**Homo sapiens B3KWV6 (Cytoplasmic FMR1-interacting protein)**

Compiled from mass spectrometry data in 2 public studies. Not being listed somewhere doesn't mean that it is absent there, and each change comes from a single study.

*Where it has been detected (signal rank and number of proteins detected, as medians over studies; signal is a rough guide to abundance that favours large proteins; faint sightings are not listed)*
Mast97 cells | no. 2600 of 8700 (1 study)
hTERT-BJ-5ta fibroblasts | no. 1500 of 2300 (1 study)
MAST109 cells | no. 3000 of 8700 (1 study)
KCNR cells | no. 3000 of 8700 (1 study)